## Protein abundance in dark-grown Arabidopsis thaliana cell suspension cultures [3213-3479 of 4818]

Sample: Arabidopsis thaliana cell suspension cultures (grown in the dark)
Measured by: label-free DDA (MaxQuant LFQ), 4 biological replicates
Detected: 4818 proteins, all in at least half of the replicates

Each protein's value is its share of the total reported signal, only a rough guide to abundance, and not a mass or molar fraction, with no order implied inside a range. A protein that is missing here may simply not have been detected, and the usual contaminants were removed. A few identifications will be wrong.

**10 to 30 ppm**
Gene or accession,Accession,Protein
2ODDC23.1,Q84MB6,Homoarginine-6-hydroxylase 2-ODD-C23.1
ACA1,Q37145,Calcium-transporting ATPase 1
ACA10,Q9SZR1,"Calcium-transporting ATPase 10, plasma membrane-type"
ACBP5,Q8RWD9,Acyl-CoA-binding domain-containing protein 5
ACT11,P53496,Actin-11
AERO2,Q7X9I4,Endoplasmic reticulum oxidoreductin-2
AGD14,Q8RXE7,Probable ADP-ribosylation factor GTPase-activating protein AGD14
AGO9,Q84VQ0,Protein argonaute 9
AHL,Q38945,"3',5'-bisphosphate nucleotidase AHL"
ALA3,Q9XIE6,Phospholipid-transporting ATPase 3
ALDH22A1,Q0WSF1,Aldehyde dehydrogenase 22A1
APE1L,Q5XF07,DNA-(apurinic or apyrimidinic site) endonuclease
ARAC5/ARAC3/ARAC4,Q38937,Rac-like GTP-binding protein ARAC5
ARAC6/ARAC1/ARAC11,Q9SBJ6,Rac-like GTP-binding protein ARAC6
ASB2/ASB1,Q9FJM5,"Anthranilate synthase beta subunit 2, chloroplastic"
At1g04900,AT1G04900,NADH dehydrogenase ubiquinone complex I%2C assembly factor-like protein (DUF185)
AT1G05730,AT1G05730,FAM136A-like protein (DUF842)
At1g10510,AT1G10510,RNI-like superfamily protein
At1g12010,O65378,1-aminocyclopropane-1-carboxylate oxidase 3
AT1G14300,AT1G14300,ARM repeat superfamily protein
AT1G14620,AT1G14620,decoy
AT1G15470,AT1G15470,Transducin/WD40 repeat-like superfamily protein
At1g15480,Q9XI21,"Pentatricopeptide repeat-containing protein At1g15480, mitochondrial"
At1g15810,AT1G15810,S15/NS1%2C RNA-binding protein
At1g16520,AT1G16520,interactor of constitutive active ROPs protein
AT1G17100.1,AT1G17100.1,SOUL heme-binding family protein
At1g19130,AT1G19130,RmlC-like jelly roll fold protein
At1g25375,AT1G25375,Metallo-hydrolase/oxidoreductase superfamily protein
AT1G26300,AT1G26300,BSD domain-containing protein
At1g30910,AT1G30910,Molybdenum cofactor sulfurase family protein
AT1G42470.1,AT1G42470.1,Patched family protein
AT1G49400.1,AT1G49400.1,Nucleic acid-binding%2C OB-fold-like protein
AT1G52510,AT1G52510,alpha/beta-Hydrolases superfamily protein
AT1G61670,AT1G61670,Lung seven transmembrane receptor family protein
At1g69460,Q8VY92,Transmembrane emp24 domain-containing protein p24delta10
AT1G72880,AT1G72880,Survival protein SurE-like phosphatase/nucleotidase
AT1G78650.1,AT1G78650.1,DNA-directed DNA polymerase
At1g80930,AT1G80930,MIF4G domain-containing protein / MA3 domain-containing protein
At2g04740,Q9SJ85,BTB/POZ domain-containing protein At2g04740
At2g16790,Q9SLE0,Gluconokinase
At2g18900,AT2G18900,Transducin/WD40 repeat-like superfamily protein
At2g19490,Q9ZUP2,"DNA repair protein recA homolog 3, mitochondrial"
At2g19790,O82201,AP-4 complex subunit sigma
AT2G20390,AT2G20390,cytochrome oxidase complex assembly protein
AT2G21260,AT2G21260,NAD(P)-linked oxidoreductase superfamily protein
AT2G23940,AT2G23940,transmembrane protein (DUF788)
AT2G25355,AT2G25355,PNAS-3-like protein
At2g25830,O82314,Probable transcriptional regulatory protein At2g25830
AT2G26740.1,AT2G26740.1,soluble epoxide hydrolase
AT2G30000.1,AT2G30000.1,PHF5-like protein
At2g30930,AT2G30930,Expressed protein
At2g38000,AT2G38000,chaperone protein dnaJ-like protein
At2g38610,Q9ZVI3,KH domain-containing protein At2g38610
AT2G39670,AT2G39670,Radical SAM superfamily protein
At2g41040,Q0WPT7,"Uncharacterized methyltransferase At2g41040, chloroplastic"
AT2G41490,AT2G41490,Glycosyl transferase family 4 protein
At2g44360,AT2G44360,ecotropic viral integration site protein
AT2G45010,AT2G45010,PLAC8 family protein
AT2G46560,AT2G46560,transducin family protein / WD-40 repeat family protein
At2g47850,Q84W91,Zinc finger CCCH domain-containing protein 32
At3g02710,AT3G02710,ARM repeat superfamily protein
At3g04820,AT3G04820,Pseudouridine synthase family protein
At3g07680,Q9S7M9,Transmembrane emp24 domain-containing protein p24beta2
AT3G17900,AT3G17900,heat-inducible transcription repressor
AT3G22950.2,AT3G22950.2,ADP-ribosylation factor C1
At3g24360,Q9LK08,"3-hydroxyisobutyryl-CoA hydrolase-like protein 4, mitochondrial"
At3g25545,AT3G25545,trigger factor
At3g26410,AT3G26410,tRNA modification 11 protein
At3g27050,AT3G27050,plant/protein
At3g46100,O82413,"Histidine--tRNA ligase, chloroplastic/mitochondrial"
AT3G49990.1,AT3G49990.1,Low temperature viability protein
AT3G52170,AT3G52170,DNA binding protein
AT3G54440,AT3G54440,glycoside hydrolase family 2 protein
At3g56120,Q93YU6,tRNA (guanine(37)-N(1))-methyltransferase 1
AT3G59500,AT3G59500,Integral membrane HRF1 family protein
AT3G59630,AT3G59630,diphthamide synthesis DPH2 family protein
AT4G02120.1,AT4G02120.1,CTP synthase family protein
AT4G09040,AT4G09040,RNA-binding (RRM/RBD/RNP motifs) family protein
At4g09750,AT4G09750,NAD(P)-binding Rossmann-fold superfamily protein
AT4G10430,AT4G10430,TMPIT-like protein
At4g12590,AT4G12590,ER membrane protein complex subunit-like protein (Protein of unknown function DUF106%2C transmembrane)
AT4G13350,AT4G13350,NSP (nuclear shuttle protein)-interacting GTPase
At4g14600/At1g29060,Q8VXX9,Bet1-like protein At4g14600
At4g18465,F4JRJ6,Probable pre-mRNA-splicing factor ATP-dependent RNA helicase DEAH9
AT4G18810,AT4G18810,NAD(P)-binding Rossmann-fold superfamily protein
At4g29870,AT4G29870,Oligosaccharyltransferase complex/magnesium transporter family protein
At4g32050,AT4G32050,neurochondrin family protein
At4g33400,AT4G33400,Vacuolar import/degradation%2C Vid27-related protein
At4g34150,AT4G34150,Calcium-dependent lipid-binding (CaLB domain) family protein
AT5G01300,AT5G01300,PEBP (phosphatidylethanolamine-binding protein) family protein
AT5G06120,AT5G06120,ARM repeat superfamily protein
AT5G09270,AT5G09270,transmembrane protein
AT5G11480.1,AT5G11480.1,P-loop containing nucleoside triphosphate hydrolases superfamily protein
At5g12980,AT5G12980,Cell differentiation%2C Rcd1-like protein
AT5G14260,AT5G14260,Rubisco methyltransferase family protein
At5g14430,Q8VZV7,Probable methyltransferase PMT9
AT5G15320,AT5G15320,ATP synthase E chain
AT5G15910,AT5G15910,NAD(P)-binding Rossmann-fold superfamily protein
At5g18200,Q9FK51,ADP-glucose phosphorylase
At5g18850,AT5G18850,Low-density receptor-like protein
At5g22120,AT5G22120,coiled-coil protein
AT5G22320,AT5G22320,Leucine-rich repeat (LRR) family protein
At5g24840,Q8GXB7,tRNA (guanine-N(7)-)-methyltransferase
At5g26880,AT5G26880,tRNA (cytidine(34)-2-O)-methyltransferase
At5g27760,AT5G27760,Hypoxia-responsive family protein
AT5G35180,AT5G35180,ENHANCED DISEASE RESISTANCE protein (DUF1336)
AT5G35690.1,AT5G35690.1,zinc metalloproteinase-like protein
AT5G38720.1,AT5G38720.1,ribosomal RNA-processing 7 protein
At5g41770,AT5G41770,crooked neck protein%2C putative / cell cycle protein
AT5G52890,AT5G52890,AT hook motif-containing protein
AT5G57700,AT5G57700,BNR/Asp-box repeat family protein
AT5G61240,AT5G61240,Leucine-rich repeat (LRR) family protein
At5g61450,AT5G61450,P-loop containing nucleoside triphosphate hydrolases superfamily protein
At5g62930,Q9FM04,GDSL esterase/lipase At5g62930
At5g64030,Q8L7V3,Probable methyltransferase PMT26
At5g64160,AT5G64160,plant/protein
At5g67220,AT5G67220,FMN-linked oxidoreductases superfamily protein
At5g67290,AT5G67290,FAD-dependent oxidoreductase family protein
ATR1,Q9SB48,NADPH--cytochrome P450 reductase 1
AUG7,Q0WTP1,AUGMIN subunit 7
BSK8,Q9FHD7,Serine/threonine-protein kinase BSK8
BUB3.1/BUB3.2,Q9LJN8,Mitotic checkpoint protein BUB3.1
CAR1,Q9FHP6,Protein C2-DOMAIN ABA-RELATED 1
CARK1,Q9LUT0,Receptor-like cytoplasmic kinase 1
CBP20,Q9XFD1,Nuclear cap-binding protein subunit 2
CBSCBSPB1,Q9FMV3,CBS domain-containing protein CBSCBSPB1
CBSX1,O23193,"CBS domain-containing protein CBSX1, chloroplastic"
CCR1,Q9S9N9,Cinnamoyl-CoA reductase 1
CER16,F4K8S5,Protein ECERIFERUM 16
CID4,Q94AM9,Polyadenylate-binding protein-interacting protein 4
CIPK12/CIPK19,Q9SN43,CBL-interacting serine/threonine-protein kinase 12
CLPP3,Q9SXJ6,"ATP-dependent Clp protease proteolytic subunit 3, chloroplastic"
CML35,P30188,Probable calcium-binding protein CML35
COAD,Q9ZPV8,Phosphopantetheine adenylyltransferase
COQ5,Q9LVC8,"2-methoxy-6-polyprenyl-1,4-benzoquinol methylase, mitochondrial"
COX17-2/COX17-1,Q94FT1,Cytochrome c oxidase copper chaperone 2
CPK8,Q42438,Calcium-dependent protein kinase 8
CPSF160,Q9FGR0,Cleavage and polyadenylation specificity factor subunit 1
CRWN4/BCAT5,Q9FLH0,Protein CROWDED NUCLEI 4
CSP41A,Q9LYA9,"Chloroplast stem-loop binding protein of 41 kDa a, chloroplastic"
CYP18-1,Q9LPC7,Peptidyl-prolyl cis-trans isomerase CYP18-1
CYP28,O65220,"Peptidyl-prolyl cis-trans isomerase CYP28, chloroplastic"
DBP,O80837,Remorin
DHDPS1,Q9LZX6,"4-hydroxy-tetrahydrodipicolinate synthase 1, chloroplastic"
EB1A,Q7XJ60,Microtubule-associated protein RP/EB family member 1A
ECH,Q8LEK2,Golgi apparatus membrane protein-like protein ECHIDNA
EDD1,Q8L785,"Glycine--tRNA ligase, chloroplastic/mitochondrial 2"
ELP2,F4I1S7,Elongator complex protein 2
ERF1-3,P35614,Eukaryotic peptide chain release factor subunit 1-3
FATA2,Q9SV64,"Oleoyl-acyl carrier protein thioesterase 2, chloroplastic"
FTA,Q9LX33,Protein farnesyltransferase/geranylgeranyltransferase type-1 subunit alpha
FTCD-L,Q9SKT4,Formiminotransferase cyclodeaminase-like protein
FTSZ2-2,Q9LXJ0,"Cell division protein FtsZ homolog 2-2, chloroplastic"
GAPCP2,Q5E924,"Glyceraldehyde-3-phosphate dehydrogenase GAPCP2, chloroplastic"
GET3B,A1L4Y1,ATPase GET3B
GH3.3,O22190,Indole-3-acetic acid-amido synthetase GH3.3
GMII,Q9LFR0,Alpha-mannosidase 2
GN,Q42510,ARF guanine-nucleotide exchange factor GNOM
gpmA2,F4I8M8,"2,3-bisphosphoglycerate-dependent phosphoglycerate mutase 2"
GPT1/GPT2,Q9M5A9,"Glucose-6-phosphate/phosphate translocator 1, chloroplastic"
GSTU17,Q9FUS8,Glutathione S-transferase U17
GSTU7,Q9ZW24,Glutathione S-transferase U7
GT-3B,O80450,Trihelix transcription factor GT-3b
GTE4,Q9LNC4,Transcription factor GTE4
HDA19,O22446,Histone deacetylase 19
HMGA,Q43386,HMG-Y-related protein A
HMGCL,O81027,"Hydroxymethylglutaryl-CoA lyase, mitochondrial"
HOZ,Q8LDU1,"Non-canonical heme oxygenase HOZ, chloroplastic"
HPAT3,Q9FY51,Hydroxyproline O-arabinosyltransferase 3
IMP1B,Q84VZ6,Mitochondrial ATP-independent inner membrane protease subunit 2
IPUT1,Q8GWB7,Inositol phosphorylceramide glucuronosyltransferase 1
IREH1,F4J6F6,Probable serine/threonine protein kinase IREH1
JMJ14,Q8GUI6,Lysine-specific demethylase JMJ14
KAI2,Q9SZU7,Probable esterase KAI2
KIN13B,Q940Y8,Kinesin-like protein KIN-13B
KIN5D,Q9LZU5,Kinesin-like protein KIN-5D
KLCR1,O81629,Protein KINESIN LIGHT CHAIN-RELATED 1
KLCR3,F4HSX9,Protein KINESIN LIGHT CHAIN-RELATED 3
LAP3,Q8RX72,"Leucine aminopeptidase 3, chloroplastic"
LIP1,Q9ZWT1,"Lipoyl synthase, mitochondrial"
LYM2,O23006,LysM domain-containing GPI-anchored protein 2
MAA3,B6SFA4,Probable helicase MAGATAMA 3
MCCB,Q9LDD8,"Methylcrotonoyl-CoA carboxylase beta chain, mitochondrial"
MED18,Q9SJZ6,Mediator of RNA polymerase II transcription subunit 18
MEFG1,Q9C641,"Elongation factor G-1, mitochondrial"
MKK5,Q8RXG3,Mitogen-activated protein kinase kinase 5
MORF4,O48582,"Multiple organellar RNA editing factor 4, mitochondrial"
MRF1,Q94BR1,MA3 DOMAIN-CONTAINING TRANSLATION REGULATORY FACTOR 1
MSRB1,Q9C8M2,"Peptide methionine sulfoxide reductase B1, chloroplastic"
MSSP2,Q8LPQ8,Monosaccharide-sensing protein 2
MTR4,Q9XIF2,DExH-box ATP-dependent RNA helicase DExH9
NAA25,F4KEY9,N-terminal acetyltransferase B complex auxiliary subunit NAA25
NCER2,Q304B9,Neutral ceramidase 2
NIFU2,Q93W20,"NifU-like protein 2, chloroplastic"
NMT2,Q944H0,Phosphoethanolamine N-methyltransferase 2
NPF2.10,Q944G5,Protein NRT1/ PTR FAMILY 2.10
NPF8.1,Q9M390,Protein NRT1/ PTR FAMILY 8.1
NRPA2,F4I366,DNA-directed RNA polymerase I subunit 2
NRPB8A,O81097,DNA-directed RNA polymerases II and V subunit 8A
NRPD2b/NRPD2,Q9LV32,DNA-directed RNA polymerase D subunit 2b
NUDT16,Q9LHK1,"Nudix hydrolase 16, mitochondrial"
OEP21B,Q9FPG2,"Outer envelope pore protein 21B, chloroplastic"
OFUT1,Q8W486,O-fucosyltransferase 1
OSB4,Q9FYJ2,"Protein OSB4, chloroplastic"
PABN1,Q93VI4,Polyadenylate-binding protein 1
PAE11,Q9FH82,Pectin acetylesterase 11
PAE2,Q42134,Proteasome subunit alpha type-5-B
PAM16L2,Q93VV9,Mitochondrial import inner membrane translocase subunit PAM16 like 2
PAP18,Q9LJU7,Purple acid phosphatase 18
PFD4,Q9M4B5,Prefoldin subunit 4
PIN3,Q9S7Z8,Auxin efflux carrier component 3
PMDH2,Q9ZP05,"Malate dehydrogenase 2, peroxisomal"
PRORP2,Q680B9,Proteinaceous RNase P 2
PSD1,Q84V22,"Phosphatidylserine decarboxylase proenzyme 1, mitochondrial"
PVA22,B9DHD7,Vesicle-associated protein 2-2
RER2,Q9C9Z3,"Protein RETICULATA-RELATED 2, chloroplastic"
RER3,Q9C9Z2,"Protein RETICULATA-RELATED 3, chloroplastic"
RID2,Q9LVD0,18S rRNA (guanine-N(7))-methyltransferase RID2
RLF,Q9LXD1,Cytochrome b5 domain-containing protein RLF
RNJ,Q84W56,Ribonuclease J
ROPGAP6,Q9FMP8,Rho GTPase-activating protein 6
RPL10,Q9FY50,Large ribosomal subunit protein uL10c
rpl14,P56792,Large ribosomal subunit protein uL14c
RPL24,P92959,Large ribosomal subunit protein uL24c
RPL6,O23049,Large ribosomal subunit protein uL6c
RPS16-1,O65686,Small ribosomal subunit protein bS16cy
RRP6L2,A9LLI7,Protein RRP6-like 2
RS31A,Q9ZPX8,Serine/arginine-rich splicing factor RS31A
RSZ22A,Q9SJA6,Serine/arginine-rich splicing factor RSZ22A
SAE1A,Q8VY78,SUMO-activating enzyme subunit 1A
SC35,Q9FMG4,Serine/arginine-rich splicing factor SC35
SCD1,Q8RXA7,DENN domain and WD repeat-containing protein SCD1
SCE1,Q42551,SUMO-conjugating enzyme SCE1
SECA2,D8WUA4,"Protein translocase subunit SECA2, chloroplastic"
SF1,Q9LU44,Splicing factor-like protein 1
SHM1,Q9SZJ5,"Serine hydroxymethyltransferase 1, mitochondrial"
SKL2,O82290,"Probable inactive shikimate kinase like 2, chloroplastic"
SUN2,Q9SG79,SUN domain-containing protein 2
SWA2,F4IDC2,Protein SLOW WALKER 2
TCP8,Q9C518,Transcription factor TCP8
TFCE,Q8GRL7,Tubulin-folding cofactor E
THY-1,Q05762,Bifunctional dihydrofolate reductase-thymidylate synthase 1
TIC20-II,O82251,"Protein TIC 20-II, chloroplastic"
TIC22L,F4J469,"Protein TIC 22-like, chloroplastic"
TIC55,Q9SK50,"Protein TIC 55, chloroplastic"
TMN4,Q9FHT4,Transmembrane 9 superfamily member 4
TOPP3,P48483,Serine/threonine-protein phosphatase PP1 isozyme 3
TOPP4,P48484,Serine/threonine-protein phosphatase PP1 isozyme 4
TOPP5,P48485,Serine/threonine-protein phosphatase PP1 isozyme 5
TOPP6,P48486,Serine/threonine-protein phosphatase PP1 isozyme 6
TPLATE,F4J8D3,Protein TPLATE
UBC20/UBC19,Q8L7T3,Ubiquitin-conjugating enzyme E2 20
UXT3,Q8RXL8,UDP-xylose transporter 3
VAMP711,O49377,Vesicle-associated membrane protein 711
VAMP713,Q9LFP1,Vesicle-associated membrane protein 713
VIP6,B5X0I6,Protein CTR9 homolog
VPS18,F4IDS7,Vacuolar sorting protein 18
VPS20.2,Q9FY89,Vacuolar protein sorting-associated protein 20 homolog 2
VPS25,Q8VZC9,Vacuolar protein sorting-associated protein 25
VPS28-1,O65421,Vacuolar protein sorting-associated protein 28 homolog 1
VPS60-1,Q9LPN5,Vacuolar protein sorting-associated protein 60.1
VPS9A,Q9LT31,Vacuolar protein sorting-associated protein 9A
WDL2,Q9ASW8,Protein WVD2-like 2
XPO1B,F4IZR5,Protein EXPORTIN 1B
XYLT,Q9LDH0,"Beta-1,2-xylosyltransferase"
YAO,Q9M0V4,U3 snoRNP-associated protein-like YAO
YIP4B,Q93VH1,Protein YIP4b